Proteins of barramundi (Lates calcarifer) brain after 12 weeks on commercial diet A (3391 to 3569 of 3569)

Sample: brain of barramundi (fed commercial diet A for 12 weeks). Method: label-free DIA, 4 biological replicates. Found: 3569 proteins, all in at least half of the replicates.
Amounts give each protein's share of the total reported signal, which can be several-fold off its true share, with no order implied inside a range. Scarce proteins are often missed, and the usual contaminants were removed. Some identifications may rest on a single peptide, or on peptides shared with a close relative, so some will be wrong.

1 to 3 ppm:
Id	Accession	Description
A0A4W6BN15	A0A4W6BN15	Dystrobrevin
A0A4W6BQH7	A0A4W6BQH7	F5/8 type C domain-containing protein
A0A4W6BXW2	A0A4W6BXW2	SH3 domain-containing protein
A0A4W6C2Y8	A0A4W6C2Y8	IQ motif and Sec7 domain ArfGEF 3
A0A4W6C6H0	A0A4W6C6H0	Selenoprotein J
A0A4W6C8L5	A0A4W6C8L5	O-acyltransferase like
A0A4W6D0H9	A0A4W6D0H9	SH3 and multiple ankyrin repeat domains 3
A0A4W6EC41	A0A4W6EC41	DDHD domain-containing protein
A0A4W6ECP8	A0A4W6ECP8	Sodium channel protein
A0A4W6EE98	A0A4W6EE98	Myosin X, like 1
A0A4W6EIB9	A0A4W6EIB9	Solute carrier family 12 member 5b
A0A4W6EZ06	A0A4W6EZ06	NACHT domain-containing protein
A0A4W6FJ79	A0A4W6FJ79	FRY microtubule binding protein
A0A4W6FMP0	A0A4W6FMP0	non-specific serine/threonine protein kinase (EC 2.7.11.1)
A0A4W6FS44	A0A4W6FS44	Apolipoprotein M
A0A4W6G5C2	A0A4W6G5C2	Groucho/TLE N-terminal Q-rich domain-containing protein
acot20	A0A4W6FXL9	Acyl-CoA thioesterase 22 (Acyl-coenzyme A thioesterase 1)
ADGRB1	A0A4W6EQW0	Adhesion G protein-coupled receptor B1
ASNS	A0A4W6CKA4	Asparagine synthetase [glutamine-hydrolyzing] (EC 6.3.5.4)
BCL2	A0A4W6DDI0	Apoptosis regulator Bcl-2 isoform X1 (BCL2 apoptosis regulator)
BTBD2	A0A4W6EH82	BTB domain containing 2 (BTB/POZ domain-containing protein 2)
BZW1	A0A4W6ETF0	Basic leucine zipper and W2 domains 1a
CACNA1E	A0A4W6G3P5	Calcium voltage-gated channel subunit alpha1 E
CFAP36	A0A4W6F7R9	Cilia- and flagella-associated protein 36 (Coiled-coil domain-containing protein 104)
chmp1a	A0A4W6EL83	Charged multivesicular body protein 1a
COL1A1	A0A4W6DZU2	Collagen, type I, alpha 1b
CSNK2A2	A0A4W6C612	Casein kinase 2, alpha prime polypeptide a
DCP1A	A0A4W6BWQ0	5'-(N(7)-methylguanosine 5'-triphospho)-[mRNA] hydrolase (EC 3.6.1.62)
DCPS	A0A4W6FVA0	m7GpppX diphosphatase (EC 3.6.1.59)
DNAJA3	A0A4W6G898	DnaJ heat shock protein family (Hsp40) member A3b (DnaJ homolog subfamily A member 3, mitochondrial isoform X3)
DOCK3	A0A4W6E304	Dedicator of cytokinesis 3
ECH1	A0A4W6FXW2	Enoyl CoA hydratase 1, peroxisomal
ECHDC2	A0A4W6D0M8	Enoyl CoA hydratase domain containing 2
EIF2S2	A0A4W6BRM1	Eukaryotic translation initiation factor 2 subunit 2 (Eukaryotic translation initiation factor 2 subunit beta)
EPN3	A0A4W6FZ89	Epsin 3 (Epsin-3 isoform X2)
EXOC6	A0A4W6FLX9	Exocyst complex component
FMR1	A0A4W6FUQ2	Fragile X messenger ribonucleoprotein 1 (Synaptic functional regulator FMR1)
GPAM	A0A4W6BU79	Glycerol-3-phosphate acyltransferase 1, mitochondrial (EC 2.3.1.15)
HMBS	A0A4W6CMS5	hydroxymethylbilane synthase (EC 2.5.1.61) (Hydroxymethylbilane synthase)
HNRNPA0	A0A4W6FZS5	Heterogeneous nuclear ribonucleoprotein A0
HSPB1	A0A4W6EIL0	Heat shock protein beta-1 (Heat shock 27 kDa protein)
ifngr1l	A0A4W6EW29	Interferon gamma receptor 1-like
IL16	A0A4W6D5A2	Pro-interleukin-16
KAT8	A0A4W6DEV3	Histone acetyltransferase (EC 2.3.1.48)
LARP4B	A0A4W6BSR4	La ribonucleoprotein 4B (La-related protein 4B isoform X1)
LARS2	A0A4W6CE91	leucine--tRNA ligase (EC 6.1.1.4) (Leucyl-tRNA synthetase)
LGI2	A0A4W6EGT2	Leucine-rich repeat LGI family member 2a isoform X2 (Leucine-rich repeat LGI family, member 2a)
LOC108878083	A0A4W6GAD3	Ubiquitin associated protein 2b (Ubiquitin-associated protein 2 isoform X2)
LOC108880106	A0A4W6F9F3	phosphatidylinositol-4,5-bisphosphate 3-kinase (EC 2.7.1.153)
LOC108883584	A0A4W6E9B4	Potassium/sodium hyperpolarization-activated cyclic nucleotide-gated channel 2 isoform X1
LOC108892900	A0A4W6EG85	FERM domain-containing protein
LOC108893942	A0A4W6DLL8	15-hydroxyprostaglandin dehydrogenase
LOC108899637	A0A4W6BU85	Transforming acidic coiled-coil-containing protein 1 isoform X2 (Transforming, acidic coiled-coil containing protein 1)
LSM14A	A0A4W6E787	LSM14A mRNA processing body assembly factor b
map7d3	A0A4W6EBA3	Ensconsin isoform X1 (MAP7 domain containing 3)
MAT2B	A0A4W6E5C0	Methionine adenosyltransferase 2 subunit beta (Methionine adenosyltransferase II beta)
MIB2	A0A4W6BNI5	RING-type E3 ubiquitin transferase (EC 2.3.2.27)
MPRIP	A0A4W6G164	Myosin phosphatase Rho interacting protein
MTCH1	A0A4W6CPX6	Mitochondrial carrier 1 (Mitochondrial carrier homolog 1 isoform X3)
MTFR1L	A0A4W6F550	Mitochondrial fission regulator
N4BP1	A0A4W6DF21	NEDD4-binding protein 1
NDEL1	A0A4W6G1N3	Nuclear distribution protein nudE-like 1-B (NudE neurodevelopment protein 1-like 1b)
NEDD4	A0A4W6BS72	E3 ubiquitin-protein ligase (EC 2.3.2.26)
NTNG2	A0A4W6BP58	Netrin G2
NUP133	A0A4W6G6F8	Nucleoporin 133
PAF1	A0A4W6G3J6	RNA polymerase II-associated factor 1 homolog
PAK2	A0A4W6DXE9	non-specific serine/threonine protein kinase (EC 2.7.11.1)
PALLD	A0A4W6E2Y7	Palladin isoform X2 (Palladin, cytoskeletal associated protein)
PIGS	A0A4W6D931	GPI transamidase component PIG-S (Phosphatidylinositol glycan anchor biosynthesis, class S)
PLA2G6	A0A4W6G878	phospholipase A2 (EC 3.1.1.4)
PMPCA	A0A4W6CEM7	Alpha-MPP (Inactive zinc metalloprotease alpha)
PPP1R1B	A0A4W6F6L6	Protein phosphatase 1 regulatory subunit 1B (DARPP-32) (Dopamine- and cAMP-regulated neuronal phosphoprotein)
PRKCQ	A0A4W6D8A2	Protein kinase C (EC 2.7.11.13)
RAD23B	A0A4W6CG24	UV excision repair protein RAD23
RAPGEF4	A0A4W6EX03	Rap guanine nucleotide exchange factor 4
rhoca	A0A4W6EET1	Ras homolog family member Ca
RIMS2	A0A4W6E1K9	Regulating synaptic membrane exocytosis 2
ROBO3	A0A4W6DVT3	Roundabout, axon guidance receptor, homolog 3 (Drosophila)
RPL28	A0A4W6C149	Large ribosomal subunit protein eL28 (60S ribosomal protein L28)
SEC61G	A0A4W6FQ62	Protein transport protein Sec61 subunit gamma
SEL1L	A0A4W6ERA5	SEL1L adaptor subunit of ERAD E3 ubiquitin ligase
sfxn4	A0A4W6D0E7	Sideroflexin-4
si:dkey-250d21.1	A0A4W6EA44	Uncharacterized protein si:dkey-250d21.1
si:dkey-26c10.5	A0A4W6D8U9	C-type lectin domain family 2 member D isoform X1 (Si:dkey-26c10.5)
SLC1A5	A0A4W6EMI9	Amino acid transporter
SMARCC2	A0A4W6EGA6	SWI/SNF related, matrix associated, actin dependent regulator of chromatin subfamily c member 2
SMIM20	A0A4W6CSB5	Small integral membrane protein 20
SPCS3	A0A4W6F8R8	Signal peptidase complex subunit 3
STAG2	A0A4W6CGA8	Cohesin subunit SA (SCC3 homolog) (Stromal antigen)
sult6b1	A0A4W6BRJ9	Sulfotransferase (EC 2.8.2.-)
TBCA	A0A4W6DD81	Tubulin-specific chaperone A
TECPR1	A0A4W6CDP6	Tectonin beta-propeller repeat containing 1
THOC2	A0A4W6FR14	THO complex subunit 2
TMEM266	A0A4W6C7Q8	Transmembrane protein 266
UACA	A0A4W6BR47	Uveal autoantigen with coiled-coil domains and ankyrin repeats
UBTD2	A0A4W6EYM7	Ubiquitin domain containing 2 (Ubiquitin domain-containing protein 2 isoform X1)
UFL1	A0A4W6DP77	E3 UFM1-protein ligase 1 (E3 UFM1-protein transferase 1)
WASHC1	A0A4W6D7D3	WAS protein family homolog 1
ZC3HC1	A0A4W6FBN5	Nuclear-interacting partner of ALK isoform X2 (Zinc finger, C3HC-type containing 1)

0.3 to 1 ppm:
Gene or accession	Protein id	Protein
A0A4W6BVJ6	A0A4W6BVJ6	Macro domain-containing protein
A0A4W6C5V5	A0A4W6C5V5	Uncharacterized protein
A0A4W6CNS2	A0A4W6CNS2	Cytidine deaminase (EC 3.5.4.5) (Cytidine aminohydrolase)
A0A4W6D268	A0A4W6D268	Palmitoyltransferase (EC 2.3.1.225)
A0A4W6DLF7	A0A4W6DLF7	Protein 4.1 (Band 4.1) (Erythrocyte membrane protein band 4.1)
A0A4W6E9G6	A0A4W6E9G6	Tau tubulin kinase 1b
A0A4W6EGT4	A0A4W6EGT4	AFG3-like AAA ATPase 1
A0A4W6EJ04	A0A4W6EJ04	Protein kinase domain-containing protein
A0A4W6ETZ5	A0A4W6ETZ5	Protein tyrosine phosphatase receptor type Nb
A0A4W6F9V5	A0A4W6F9V5	Tyrosine-protein kinase receptor (EC 2.7.10.1)
A0A4W6FND5	A0A4W6FND5	Myosin, heavy chain 14, non-muscle
A0A4W6G972	A0A4W6G972	Apolipoprotein M
ABCG4	A0A4W6BNG0	ATP binding cassette subfamily G member 4
ADGRB3	A0A4W6EDC0	Adhesion G protein-coupled receptor B3
AFAP1L2	A0A4W6CCK9	Actin filament associated protein 1 like 2 (Actin filament-associated protein 1-like 2 isoform X1)
AMER2	A0A4W6FSC5	APC membrane recruitment protein 2 (Protein FAM123A)
ANGEL2	A0A4W6F9A0	Angel homolog 2 (Drosophila) (Protein angel homolog 2 isoform X1)
ANKRD44	A0A4W6F5C0	Ankyrin repeat domain 44
ANXA3	A0A4W6CP85	Annexin
AQR	A0A4W6EJB7	Aquarius intron-binding spliceosomal factor
ASB1	A0A4W6DB97	Ankyrin repeat and SOCS box containing 1
ASIC1	A0A4W6EWM3	Acid-sensing (proton-gated) ion channel 1a
ATXN1	A0A4W6DWN1	Ataxin-1a
CFAP97	A0A4W6BW70	Cilia- and flagella-associated protein 97
CHD3	A0A4W6CPH6	DNA helicase (EC 3.6.4.12)
DAB1	A0A4W6CTY8	DAB adaptor protein 1a
ERLEC1	A0A4W6E6R4	Endoplasmic reticulum lectin
FAM219A	A0A4W6CSD0	Family with sequence similarity 219 member Aa
FUBP3	A0A4W6CVK4	Far upstream element (FUSE) binding protein 3 (Far upstream element-binding protein 3 isoform X1)
FUS	A0A4W6DFI7	FUS RNA binding protein (RNA-binding protein FUS isoform X1)
glrx2	A0A4W6F8R3	Glutaredoxin-2, mitochondrial
GORAB	A0A4W6D4K4	RAB6-interacting golgin (N-terminal kinase-like-binding protein 1) (SCY1-like 1-binding protein 1)
GPC2	A0A4W6FBY5	Glypican-2
HECTD3	A0A4W6BK31	HECT domain containing 3
IPO13	A0A4W6D155	Importin-13
IREB2	A0A4W6CE40	Iron responsive element binding protein 2
itchb	A0A4W6CVR3	E3 ubiquitin-protein ligase (EC 2.3.2.26)
LARP1	A0A4W6DNN1	La ribonucleoprotein 1, translational regulator (La-related protein 1 isoform X1)
LOC108883395	A0A4W6D1Z6	Adhesion G protein-coupled receptor L2b, tandem duplicate 1
LOC108889988	A0A4W6D2N4	Glutathione peroxidase
LOC108891021	A0A4W6F9C9	Uncharacterized protein LOC108891021
LOC108895550	A0A4W6EWM7	OTU deubiquitinase 6B
LOC108902611	A0A4W6C9C3	Glypican 5b (Glypican-5 isoform X3)
LRP8	A0A4W6FQZ1	Low density lipoprotein receptor-related protein 8, apolipoprotein e receptor
MAN2B1	A0A4W6E5G4	Alpha-mannosidase (EC 3.2.1.-)
MEPCE	A0A4W6CLE2	RNA methyltransferase (EC 2.1.1.-)
METAP2	A0A4W6G3N4	Methionine aminopeptidase 2 (MAP 2) (MetAP 2) (EC 3.4.11.18) (Initiation factor 2-associated 67 kDa glycoprotein) (Peptidase M) (p67) (p67eIF2)
MRPS11	A0A4W6G4Z7	28S ribosomal protein S11, mitochondrial isoform X1 (Mitochondrial ribosomal protein S11)
NELFB	A0A4W6G3A5	Negative elongation factor complex member B
OPLAH	A0A4W6F969	5-oxoprolinase, ATP-hydrolysing
pdlim5b	A0A4W6D1T0	PDZ and LIM domain 5b
PFDN5	A0A4W6EE61	Prefoldin 5
PLEKHG1	A0A4W6ELP1	Pleckstrin homology and RhoGEF domain containing G1
pnisr	A0A4W6E262	Arginine/serine-rich protein PNISR
POMC	A0A4W6D4C5	Pro-opiomelanocortin (Proopiomelanocortin)
RBM39	A0A4W6E7R8	RNA binding motif protein 39b
RHOG	A0A4W6DJY9	Ras homolog family member Gb (Rho-related GTP-binding protein RhoG)
rragca	A0A4W6C075	Ras-related GTP-binding protein
SERINC2	A0A4W6CGF1	Serine incorporator 2
si:ch211-198a12.6	A0A4W6C6F7	Si:ch211-198a12.6 (Zinc finger protein 883)
si:dkey-40c11.2	A0A4W6G7P9	Drebrin-like protein (Si:dkey-40c11.2)
SLC16A7	A0A4W6D3M2	Monocarboxylate transporter 2 (Solute carrier family 16 member 7)
SLC19A1	A0A4W6F1B0	Reduced folate transporter (Solute carrier family 19 member 1)
SPAG9	A0A4W6F874	Sperm associated antigen 9
SUPT6H	A0A4W6FN66	Transcription elongation factor spt6
SVOP	A0A4W6GAM6	Synaptic vesicle 2-related protein
TENM3	A0A4W6E6V1	Teneurin transmembrane protein 3
THYN1	A0A4W6G203	Thymocyte nuclear protein 1
UBE3B	A0A4W6G9M3	HECT-type E3 ubiquitin transferase (EC 2.3.2.26)
zgc:110339	A0A4W6FRP8	C-factor isoform X1 (Zgc:110339)
zmp:0000001167	A0A4W6DYL9	Protein phosphatase 1 regulatory subunit

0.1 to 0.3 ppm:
Gene or accession	Protein id	Name
A0A4W6EVV5	A0A4W6EVV5	Protein kinase domain-containing protein
KCNC1	A0A4W6DAZ6	Potassium voltage-gated channel, Shaw-related subfamily, member 1b
luc7l3	A0A4W6DZP8	Luc7-like protein 3
ppap2d	A0A4W6FSB4	Phosphatidic acid phosphatase type 2D
PRR12	A0A4W6G754	Proline rich 12 (Proline-rich protein 12)
RB1CC1	A0A4W6CB91	RB1 inducible coiled-coil 1
TLCD1	A0A4W6DNE9	TLC domain containing 1 (TLC domain-containing protein 1)
UBA2	A0A4W6EEI4	SUMO-activating enzyme subunit 2 (EC 2.3.2.-)

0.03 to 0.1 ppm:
Id	Description
A0A4W6FS12	EGF-like domain-containing protein